== 2-methyl-6-phytyl-1,4-hydroquinone methyltransferase, chloroplastic (VTE3) in Arabidopsis thaliana [Q9LY74] ==

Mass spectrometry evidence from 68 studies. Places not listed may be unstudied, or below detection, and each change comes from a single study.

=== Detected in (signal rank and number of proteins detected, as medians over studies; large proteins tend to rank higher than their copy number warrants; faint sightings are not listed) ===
- whole plant — #310 of 4600 (5 studies, 210 to 1400)
- seed — #500 of 7800 (1 study)
- shoot — #440 of 4400 (5 studies, 250 to 640)
- rosette — #360 of 2700 (4 studies, 320 to 480)
- seedling — #540 of 3800 (17 studies, middle half 420 to 720)
- leaf — #450 of 2300 (12 studies, middle half 340 to 620)
- seedling (Arabidopsis thaliana with Actinacidiphila bryophytorum) — #570 of 2400 (1 study)
- cultured cells — #710 of 3500 (1 study)
- seedling (Arabidopsis thaliana with Actinacidiphila cocklensis) — #600 of 2400 (1 study)
- leaf epidermis — #760 of 3700 (1 study)
- dry seed — #670 of 2800 (1 study)
- leaf epidermis (Arabidopsis thaliana with Fusarium graminearum) — #1100 of 3600 (1 study)
- cell suspension culture — #1500 of 4800 (1 study)
- mature pollen — #1500 of 3700 (1 study)
- root — #2500 of 5700 (6 studies, 1700 to 2800)

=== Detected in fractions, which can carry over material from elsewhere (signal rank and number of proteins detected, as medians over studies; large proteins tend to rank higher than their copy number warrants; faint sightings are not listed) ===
- leaf, Golgi apparatus — #65 of 730 (1 study)
- seed, polysomes — #250 of 5300 (1 study)
- leaf, thylakoid BN-PAGE band 1 — #92 of 460 (1 study)
- leaf, thylakoid BN-PAGE band 2 — #98 of 440 (1 study)
- shoot, thylakoids — #280 of 2600 (1 study)
- leaf, thylakoid BN-PAGE band 3 — #110 of 380 (1 study)
- leaf, thylakoid membranes — #200 of 1100 (3 studies, 180 to 270)
- leaf, membranes — #390 of 2000 (2 studies, 190 to 600)
- chloroplasts — #550 of 3700 (1 study)
- leaf nuclei, nuclear extract — #410 of 1600 (1 study)
- seed, monosomes — #830 of 6300 (1 study)
- leaf, chloroplasts — #390 of 1400 (1 study)
- cultured cells, clathrin-coated vesicles — #880 of 3400 (1 study)
- inflorescence, nuclei-enriched extract — #950 of 3200 (1 study)

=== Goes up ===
- Cvi-0 vs Col-0, imbibed seeds, monosomal fraction [seeds of Arabidopsis thaliana accession Cvi-0 vs seeds of Arabidopsis thaliana accession Col-0]: 2.8× (n=3)
- 24 h white light vs 0 h (etiolated) [whole seedlings of Arabidopsis thaliana Col-0 grown 3 days in the dark]: 2.4× (n=3)
- 48 h white light vs 0 h (etiolated) [whole seedlings of Arabidopsis thaliana Col-0 grown 3 days in the dark]: 3.5× (n=3)
- 72 h white light vs 0 h (etiolated) [whole seedlings of Arabidopsis thaliana Col-0 grown 3 days in the dark]: 4.6× (n=3)
- 96 h white light vs 0 h (etiolated) [whole seedlings of Arabidopsis thaliana Col-0 grown 3 days in the dark]: 5× (n=3)
- light-grown vs dark-grown [Arabidopsis thaliana cell suspension cultures]: 2.6× (n=4)

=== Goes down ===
- imbibed (48 h) vs after-ripened seeds, monosomal fraction [seeds of Arabidopsis thaliana accession Col-0]: 3.3× (n=3)
- imbibed (48 h) vs freshly harvested seeds, polysomal fraction [seeds of Arabidopsis thaliana accession Col-0]: 3× (n=3)
- gun1-101 clpc1 double mutant (20 days) vs wild type (11 days) [seedlings of Arabidopsis thaliana Col-0]: 1.6× (n=3)
- 150 mM NaCl for 2 days vs untreated, in Col-0 [seedlings of Arabidopsis thaliana Col-0]: 2× (n=3)
- lincomycin vs untreated, in Col-0 [6-day-old Arabidopsis thaliana Col-0 seedlings]: 2.3× (n=3)
- lincomycin vs untreated, in gun1-102 mutant [6-day-old Arabidopsis thaliana gun1-102 mutant seedlings]: 1.9× (n=3)
- carbon starvation vs control with carbon [Arabidopsis thaliana Col-0 plants]: 1.5× (n=4)
- nitrogen starvation vs control with nitrogen [Arabidopsis thaliana Col-0 plants]: 2.8× (n=4)
- nitrogen starvation vs control with nitrogen, in atg5 knockout [Arabidopsis thaliana plants]: 2.4× (n=4)
- carbon starvation vs control with carbon, in atg7 knockout [Arabidopsis thaliana plants]: 1.6× (n=4); this study has 3 more such comparisons

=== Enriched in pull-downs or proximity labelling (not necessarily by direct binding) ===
- 3HA-FBW2 pull-down in ago1-27 mutant vs Col-0 control [anti-HA immunoprecipitates from Arabidopsis thaliana seedlings]: 5.1× (n=4)
- SWP73B-YFP pull-down vs YFP-only control [anti-GFP pull-downs from three-week-old Arabidopsis thaliana plants]: 2.2× (n=6)
- Turbo-FMT pull-down vs Turbo-YFP pull-down [streptavidin pull-downs of biotinylated proteins from Arabidopsis thaliana seedlings]: 3.4× (n=3)
- TurboID-ROP6 pull-down vs TurboID-YFP alone, both IAA-treated [streptavidin pull-downs from 7-day-old Arabidopsis thaliana seedlings expressing TurboID-Venus-ROP6 vs streptavidin pull-downs from 7-day-old Arabidopsis thaliana seedlings expressing TurboID-YFP]: 2.6× (n=3)
- AtMC3-GFP pull-down vs wild-type (no GFP) pull-down, both well-watered [anti-GFP pull-downs from 3-week-old Arabidopsis thaliana plants]: 3.8× (n=4)